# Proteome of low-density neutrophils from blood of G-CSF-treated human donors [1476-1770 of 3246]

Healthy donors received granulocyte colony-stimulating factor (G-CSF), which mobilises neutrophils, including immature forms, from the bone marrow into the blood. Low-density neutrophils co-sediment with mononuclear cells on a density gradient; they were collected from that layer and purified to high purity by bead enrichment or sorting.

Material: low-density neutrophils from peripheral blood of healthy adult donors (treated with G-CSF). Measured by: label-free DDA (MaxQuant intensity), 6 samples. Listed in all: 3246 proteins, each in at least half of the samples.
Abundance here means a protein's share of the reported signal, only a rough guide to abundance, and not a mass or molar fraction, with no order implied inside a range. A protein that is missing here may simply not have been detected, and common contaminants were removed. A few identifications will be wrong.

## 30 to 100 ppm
ABCE1 ATP-binding cassette sub-family E member 1 [P61221]
ACBD3 Golgi resident protein GCP60 [Q9H3P7]
ACOX1 Peroxisomal acyl-coenzyme A oxidase 1 [Q15067]
ADAM10 Disintegrin and metalloproteinase domain-containing protein 10 [O14672]
ADH5 Alcohol dehydrogenase class-3 [P11766]
ADPGK ADP-dependent glucokinase [Q9BRR6]
AGFG1 Arf-GAP domain and FG repeat-containing protein 1 [P52594]
AGO1/AGO3/AGO4 Protein argonaute-1 [Q9UL18]
AHCYL1/AHCYL2 S-adenosylhomocysteine hydrolase-like protein 1 [O43865]
AKAP13 A-kinase anchor protein 13 [Q12802]
AKR7A2 Aflatoxin B1 aldehyde reductase member 2 [O43488]
ALDH4A1 Delta-1-pyrroline-5-carboxylate dehydrogenase, mitochondrial [P30038]
ALDH9A1 4-trimethylaminobutyraldehyde dehydrogenase [P49189]
AMPD2 AMP deaminase 2 [Q01433]
ANKRD13A Ankyrin repeat domain-containing protein 13A [Q8IZ07]
ANO10 Anoctamin-10 [Q9NW15]
AP1G2 AP-1 complex subunit gamma-like 2 [O75843]
AP1S2 AP-1 complex subunit sigma-2 [P56377]
ARAF Serine/threonine-protein kinase A-Raf [P10398]
ARF6 ADP-ribosylation factor 6 [P62330]
ARHGAP15 Rho GTPase-activating protein 15 [Q53QZ3]
ARID1A AT-rich interactive domain-containing protein 1A [O14497]
ARMH3 Armadillo-like helical domain-containing protein 3 [Q5T2E6]
ARPC5L Actin-related protein 2/3 complex subunit 5-like protein [Q9BPX5]
ARRB1 Beta-arrestin-1 [P49407]
ASNS Asparagine synthetase [glutamine-hydrolyzing] [P08243]
ATP11B Phospholipid-transporting ATPase IF [Q9Y2G3]
ATP13A1 Endoplasmic reticulum transmembrane helix translocase [Q9HD20]
ATP1B3 Sodium/potassium-transporting ATPase subunit beta-3 [P54709]
ATP6V0A1 V-type proton ATPase 116 kDa subunit a 1 [Q93050]
ATP6V1H V-type proton ATPase subunit H [Q9UI12]
BAG6 Large proline-rich protein BAG6 [P46379]
BAZ1B Tyrosine-protein kinase BAZ1B [Q9UIG0]
BCL2L15 Bcl-2-like protein 15 [Q5TBC7]
BCLAF1 Bcl-2-associated transcription factor 1 [Q9NYF8]
BDH1 D-beta-hydroxybutyrate dehydrogenase, mitochondrial [Q02338]
BLMH Bleomycin hydrolase [Q13867]
BLVRB Flavin reductase (NADPH) [P30043]
BNIP2 BCL2/adenovirus E1B 19 kDa protein-interacting protein 2 [Q12982]
BTF3 Transcription factor BTF3 [P20290]
BZW2 eIF5-mimic protein 1 [Q9Y6E2]
CALCOCO2 Calcium-binding and coiled-coil domain-containing protein 2 [Q13137]
CARHSP1 Calcium-regulated heat-stable protein 1 [Q9Y2V2]
CARS1 Cysteine--tRNA ligase, cytoplasmic [P49589]
CCPG1 Cell cycle progression protein 1 [Q9ULG6]
CDC40 Pre-mRNA-processing factor 17 [O60508]
CDC5L Cell division cycle 5-like protein [Q99459]
CEACAM6 Cell adhesion molecule CEACAM6 [P40199]
CERT1 Ceramide transfer protein [Q9Y5P4]
CFP Properdin [P27918]
CHCHD2/CHCHD2P9 Coiled-coil-helix-coiled-coil-helix domain-containing protein 2 [Q9Y6H1]
CHID1 Chitinase domain-containing protein 1 [Q9BWS9]
CHIT1 Chitotriosidase-1 [Q13231]
CHMP4A Charged multivesicular body protein 4a [Q9BY43]
CHMP4B Charged multivesicular body protein 4b [Q9H444]
CLEC5A C-type lectin domain family 5 member A [Q9NY25]
CLPB Mitochondrial disaggregase [Q9H078]
COPS2 COP9 signalosome complex subunit 2 [P61201]
COPS3 COP9 signalosome complex subunit 3 [Q9UNS2]
CPSF1 Cleavage and polyadenylation specificity factor subunit 1 [Q10570]
CREG1 Protein CREG1 [O75629]
CSNK2A2 Casein kinase II subunit alpha' [P19784]
CSTB Cystatin-B [P04080]
CTNNBL1 Beta-catenin-like protein 1 [Q8WYA6]
CYB5B Cytochrome b5 type B [O43169]
CYBA Cytochrome b-245 light chain [P13498]
CYC1 Cytochrome c1, heme protein, mitochondrial [P08574]
DERA Deoxyribose-phosphate aldolase [Q9Y315]
DGKZ Diacylglycerol kinase zeta [Q13574]
DOP1B Protein DOP1B [Q9Y3R5]
DPYSL2 Dihydropyrimidinase-related protein 2 [Q16555]
DSTN Destrin [P60981]
DYNC1I2 Cytoplasmic dynein 1 intermediate chain 2 [Q13409]
EBP 3-beta-hydroxysteroid-Delta(8),Delta(7)-isomerase [Q15125]
EEA1 Early endosome antigen 1 [Q15075]
EIF2A Eukaryotic translation initiation factor 2A [Q9BY44]
EIF2B1 Translation initiation factor eIF2B subunit alpha [Q14232]
EIF4A2 Eukaryotic initiation factor 4A-II [Q14240]
ELOVL5 Very long chain fatty acid elongase 5 [Q9NYP7]
EMC1 ER membrane protein complex subunit 1 [Q8N766]
EML2 Echinoderm microtubule-associated protein-like 2 [O95834]
EPB41 Protein 4.1 [P11171]
ESYT2 Extended synaptotagmin-2 [A0FGR8]
FARSA Phenylalanine--tRNA ligase alpha subunit [Q9Y285]
FDFT1 Squalene synthase [P37268]
FKBP8 Peptidyl-prolyl cis-trans isomerase FKBP8 [Q14318]
FLNB Filamin-B [O75369]
GABARAPL2 Gamma-aminobutyric acid receptor-associated protein-like 2 [P60520]
GALK1 Galactokinase [P51570]
GALNT1 Polypeptide N-acetylgalactosaminyltransferase 1 [Q10472]
GALNT2 Polypeptide N-acetylgalactosaminyltransferase 2 [Q10471]
GAN Gigaxonin [Q9H2C0]
GAPVD1 GTPase-activating protein and VPS9 domain-containing protein 1 [Q14C86]
GBF1 Golgi-specific brefeldin A-resistance guanine nucleotide exchange factor 1 [Q92538]
GIGYF2 GRB10-interacting GYF protein 2 [Q6Y7W6]
GLA Alpha-galactosidase A [P06280]
GLG1 Golgi apparatus protein 1 [Q92896]
GLYR1 Cytokine-like nuclear factor N-PAC [Q49A26]
GM2A Ganglioside GM2 activator [P17900]
GNAQ Guanine nucleotide-binding protein G(q) subunit alpha [P50148]
GNB4 Guanine nucleotide-binding protein subunit beta-4 [Q9HAV0]
GOLGA2 Golgin subfamily A member 2 [Q08379]
GOLGA3 Golgin subfamily A member 3 [Q08378]
GPS1 COP9 signalosome complex subunit 1 [Q13098]
HK2 Hexokinase-2 [P52789]
HMOX2 Heme oxygenase 2 [P30519]
HSPA14 Heat shock 70 kDa protein 14 [Q0VDF9]
IRAG2 Inositol 1,4,5-triphosphate receptor associated 2 [Q12912]
IRAK3 Interleukin-1 receptor-associated kinase 3 [Q9Y616]
ITGAL Integrin alpha-L [P20701]
JPT1 Jupiter microtubule associated homolog 1 [Q9UK76]
KPNA3 Importin subunit alpha-4 [O00505]
KRAS GTPase KRas [P01116]
LAIR1 Leukocyte-associated immunoglobulin-like receptor 1 [Q6GTX8]
LETM1 Mitochondrial proton/calcium exchanger protein [O95202]
LIG3 DNA ligase 3 [P49916]
LILRB2 Leukocyte immunoglobulin-like receptor subfamily B member 2 [Q8N423]
LRPAP1 Alpha-2-macroglobulin receptor-associated protein [P30533]
LSM3 U6 snRNA-associated Sm-like protein LSm3 [P62310]
LSM7 U6 snRNA-associated Sm-like protein LSm7 [Q9UK45]
LUC7L3 Luc7-like protein 3 [O95232]
M0QYT0 RRM domain-containing protein
M6PR Cation-dependent mannose-6-phosphate receptor [P20645]
MACF1 Microtubule-actin cross-linking factor 1, isoforms 1/2/3/4/5 [Q9UPN3]
MAP1S Microtubule-associated protein 1S [Q66K74]
MAP2K1 Dual specificity mitogen-activated protein kinase kinase 1 [Q02750]
MAP2K2 Dual specificity mitogen-activated protein kinase kinase 2 [P36507]
MAP2K3 Dual specificity mitogen-activated protein kinase kinase 3 [P46734]
MCMBP Mini-chromosome maintenance complex-binding protein [Q9BTE3]
MEMO1 Protein MEMO1 [Q9Y316]
MFSD10 Major facilitator superfamily domain-containing protein 10 [Q14728]
MGST1 Microsomal glutathione S-transferase 1 [P10620]
MIA2 Melanoma inhibitory activity protein 2 [Q96PC5]
MICU2 Calcium uptake protein 2, mitochondrial [Q8IYU8]
MPDU1 Mannose-P-dolichol utilization defect 1 protein [I3L1D2]
MPST 3-mercaptopyruvate sulfurtransferase [P25325]
MRTO4 mRNA turnover protein 4 homolog [Q9UKD2]
MTAP S-methyl-5'-thioadenosine phosphorylase [Q13126]
MTCH2 Mitochondrial carrier homolog 2 [Q9Y6C9]
MYBBP1A Myb-binding protein 1A [Q9BQG0]
MYL1/MYL3 Myosin light chain 1/3, skeletal muscle isoform [P05976]
MYO9B Unconventional myosin-IXb [Q13459]
NADSYN1 Glutamine-dependent NAD(+) synthetase [Q6IA69]
NAPG Gamma-soluble NSF attachment protein [Q99747]
NAT10 RNA cytidine acetyltransferase [Q9H0A0]
NCSTN Nicastrin [Q92542]
NDUFB10 NADH dehydrogenase [ubiquinone] 1 beta subcomplex subunit 10 [O96000]
NDUFS5 NADH dehydrogenase [ubiquinone] iron-sulfur protein 5 [O43920]
NDUFV2 NADH dehydrogenase [ubiquinone] flavoprotein 2, mitochondrial [P19404]
NDUFV3 NADH dehydrogenase [ubiquinone] flavoprotein 3, mitochondrial [P56181]
NOLC1 Nucleolar and coiled-body phosphoprotein 1 [Q14978]
NSUN5 28S rRNA (cytosine-C(5))-methyltransferase [Q96P11]
NUDT2 Bis(5'-nucleosyl)-tetraphosphatase [asymmetrical] [P50583]
NUP107 Nuclear pore complex protein Nup107 [P57740]
NUP133 Nuclear pore complex protein Nup133 [Q8WUM0]
NUP210 Nuclear pore membrane glycoprotein 210 [Q8TEM1]
NUP214 Nuclear pore complex protein Nup214 [P35658]
NUP54 Nucleoporin p54 [Q7Z3B4]
NUP98 Nuclear pore complex protein Nup98-Nup96 [P52948]
NXF1 Nuclear RNA export factor 1 [Q9UBU9]
OAT Ornithine aminotransferase, mitochondrial [P04181]
OGFR Opioid growth factor receptor [Q9NZT2]
OPA1 Dynamin-like GTPase OPA1, mitochondrial [O60313]
ORM1 Alpha-1-acid glycoprotein 1 [P02763]
OTULINL Inactive ubiquitin thioesterase OTULINL [Q9NUU6]
PAFAH1B2 Platelet-activating factor acetylhydrolase IB subunit alpha2 [P68402]
PAK1 Serine/threonine-protein kinase PAK 1 [Q13153]
PAPOLA Poly(A) polymerase alpha [P51003]
PBRM1 Protein polybromo-1 [Q86U86]
PCM1 Pericentriolar material 1 protein [Q15154]
PDCD10 Programmed cell death protein 10 [Q9BUL8]
PECAM1 Platelet endothelial cell adhesion molecule [P16284]
PFDN5 Prefoldin subunit 5 [Q99471]
PFKFB2 6-phosphofructo-2-kinase/fructose-2,6-bisphosphatase 2 [O60825]
PGAM5 Serine/threonine-protein phosphatase PGAM5, mitochondrial [Q96HS1]
PIK3R1 Phosphatidylinositol 3-kinase regulatory subunit alpha [P27986]
PIP4K2A Phosphatidylinositol 5-phosphate 4-kinase type-2 alpha [P48426]
PLCB2 1-phosphatidylinositol 4,5-bisphosphate phosphodiesterase beta-2 [Q00722]
PLPBP Pyridoxal phosphate homeostasis protein [O94903]
PMVK Phosphomevalonate kinase [Q15126]
POLD1 DNA polymerase delta catalytic subunit [P28340]
POLR2A DNA-directed RNA polymerase II subunit RPB1 [P24928]
POLR2B DNA-directed RNA polymerase II subunit RPB2 [P30876]
POR NADPH--cytochrome P450 reductase [P16435]
PPCS Phosphopantothenate--cysteine ligase [Q9HAB8]
PPM1A Protein phosphatase 1A [P35813]
PPM1B Protein phosphatase 1B [O75688]
PPP1R3D Protein phosphatase 1 regulatory subunit 3D [O95685]
PPP2R5A Serine/threonine-protein phosphatase 2A 56 kDa regulatory subunit alpha isoform [Q15172]
PPP5C Serine/threonine-protein phosphatase 5 [P53041]
PRKAA1 5'-AMP-activated protein kinase catalytic subunit alpha-1 [Q13131]
PRMT5 Protein arginine N-methyltransferase 5 [O14744]
PRP4K Serine/threonine-protein kinase PRP4 homolog [Q13523]
PRRC2C Protein PRRC2C [Q9Y520]
PSMB5 Proteasome subunit beta type-5 [P28074]
PSMD14 26S proteasome non-ATPase regulatory subunit 14 [O00487]
PTPA Serine/threonine-protein phosphatase 2A activator [Q15257]
PUS1 Pseudouridylate synthase 1 homolog [Q9Y606]
PXK PX domain-containing protein kinase-like protein [Q7Z7A4]
PYGB Glycogen phosphorylase, brain form [P11216]
QDPR Dihydropteridine reductase [P09417]
RAB11FIP1 Rab11 family-interacting protein 1 [Q6WKZ4]
RAB13 Ras-related protein Rab-13 [P51153]
RAB1A Ras-related protein Rab-1A [P62820]
RAB43 Ras-related protein Rab-43 [Q86YS6]
RAB5B Ras-related protein Rab-5B [P61020]
RAB9A Ras-related protein Rab-9A [P51151]
RANBP3 Ran-binding protein 3 [Q9H6Z4]
RAP2C Ras-related protein Rap-2c [Q9Y3L5]
RASAL3 RAS protein activator like-3 [Q86YV0]
RBM12 RNA-binding protein 12 [Q9NTZ6]
RBM14 RNA-binding protein 14 [Q96PK6]
RER1 Protein RER1 [O15258]
RFC5 Replication factor C subunit 5 [P40937]
RHOT1 Mitochondrial Rho GTPase 1 [Q8IXI2]
RNASEH2A Ribonuclease H2 subunit A [O75792]
RNASEH2B Ribonuclease H2 subunit B [Q5TBB1]
RO60 RNA-binding protein RO60 [P10155]
RPA2 Replication protein A 32 kDa subunit [P15927]
RPRD1B Regulation of nuclear pre-mRNA domain-containing protein 1B [Q9NQG5]
RRP12 RRP12-like protein [Q5JTH9]
RSL1D1 Ribosomal L1 domain-containing protein 1 [O76021]
RTF2 Replication termination factor 2 [Q9BY42]
SAE1 SUMO-activating enzyme subunit 1 [Q9UBE0]
SAMSN1 SAM domain-containing protein SAMSN-1 [Q9NSI8]
SART1 U4/U6.U5 tri-snRNP-associated protein 1 [O43290]
SEL1L Protein sel-1 homolog 1 [Q9UBV2]
SEPHS1 Selenide, water dikinase 1 [P49903]
SEPTIN2 Septin-2 [Q15019]
SF3B4 Splicing factor 3B subunit 4 [Q15427]
SH3BP1 SH3 domain-binding protein 1 [Q9Y3L3]
SIPA1 Signal-induced proliferation-associated protein 1 [Q96FS4]
SKIC8 Superkiller complex protein 8 [Q9GZS3]
SLC44A1 Choline transporter-like protein 1 [Q8WWI5]
SLPI Antileukoproteinase [P03973]
SMARCE1 SWI/SNF-related matrix-associated actin-dependent regulator of chromatin subfamily E member 1 [Q969G3]
SNAP23 Synaptosomal-associated protein 23 [O00161]
SNRPB2 U2 small nuclear ribonucleoprotein B'' [P08579]
SNRPF Small nuclear ribonucleoprotein F [P62306]
SOD2 Superoxide dismutase [Mn], mitochondrial [P04179]
SON Protein SON [P18583]
SORT1 Sortilin [Q99523]
SPART Spartin [Q8N0X7]
SPG21 Maspardin [Q9NZD8]
SRRM2 Serine/arginine repetitive matrix protein 2 [Q9UQ35]
SSBP1 Single-stranded DNA-binding protein, mitochondrial [Q04837]
STAT5A Signal transducer and activator of transcription 5A [P42229]
STK38 Serine/threonine-protein kinase 38 [Q15208]
STX7 Syntaxin-7 [O15400]
STXBP5 Syntaxin-binding protein 5 [Q5T5C0]
SUCLA2 Succinate--CoA ligase [ADP-forming] subunit beta, mitochondrial [Q9P2R7]
SUMF2 Inactive C-alpha-formylglycine-generating enzyme 2 [Q8NBJ7]
SUPT5H Transcription elongation factor SPT5 [O00267]
SUPT6H Transcription elongation factor SPT6 [Q7KZ85]
SYNGR2 Synaptogyrin-2 [O43760]
TBC1D5 TBC1 domain family member 5 [Q92609]
TBL2 Transducin beta-like protein 2 [Q9Y4P3]
TESC Calcineurin B homologous protein 3 [Q96BS2]
THOP1 Thimet oligopeptidase [P52888]
TIMM44 Mitochondrial import inner membrane translocase subunit TIM44 [O43615]
TIMM50 Mitochondrial import inner membrane translocase subunit TIM50 [Q3ZCQ8]
TMA7 Translation machinery-associated protein 7 [Q9Y2S6]
TMED2 Transmembrane emp24 domain-containing protein 2 [Q15363]
TMEM214 Transmembrane protein 214 [Q6NUQ4]
TMEM33 Transmembrane protein 33 [P57088]
TMT1A Thiol S-methyltransferase TMT1A [Q9H8H3]
TMX4 Thioredoxin-related transmembrane protein 4 [Q9H1E5]
TNFAIP8L2 Tumor necrosis factor alpha-induced protein 8-like protein 2 [Q6P589]
TOMM40 Mitochondrial import receptor subunit TOM40 homolog [O96008]
TP53RK EKC/KEOPS complex subunit TP53RK [Q96S44]
TPM1 Tropomyosin alpha-1 chain [P09493]
TPMT Thiopurine S-methyltransferase [P51580]
TRAM1 Translocating chain-associated membrane protein 1 [Q15629]
TUBG1/TUBG2 Tubulin gamma-1 chain [P23258]
TXNDC12 Thioredoxin domain-containing protein 12 [O95881]
TXNDC17 Thioredoxin domain-containing protein 17 [Q9BRA2]
UBAP2L Ubiquitin-associated protein 2-like [Q14157]
UBE2J1 Ubiquitin-conjugating enzyme E2 J1 [Q9Y385]
UBE2K Ubiquitin-conjugating enzyme E2 K [P61086]
UBE2V1 Ubiquitin-conjugating enzyme E2 variant 1 [Q13404]
UCHL5 Ubiquitin carboxyl-terminal hydrolase isozyme L5 [Q9Y5K5]
UGDH UDP-glucose 6-dehydrogenase [O60701]
UNC45A Protein unc-45 homolog A [Q9H3U1]
UPP1 Uridine phosphorylase 1 [Q16831]
UQCRB Cytochrome b-c1 complex subunit 7 [P14927]
UROD Uroporphyrinogen decarboxylase [P06132]
VAPA Vesicle-associated membrane protein-associated protein A [Q9P0L0]
VNN2 Pantetheine hydrolase VNN2 [O95498]
VPS16 Vacuolar protein sorting-associated protein 16 homolog [Q9H269]
VPS26B Vacuolar protein sorting-associated protein 26B [Q4G0F5]
VPS26C Vacuolar protein sorting-associated protein 26C [O14972]
VPS35L VPS35 endosomal protein-sorting factor-like [Q7Z3J2]
WASHC4 WASH complex subunit 4 [Q2M389]
WASHC5 WASH complex subunit 5 [Q12768]
WDR26 WD repeat-containing protein 26 [Q9H7D7]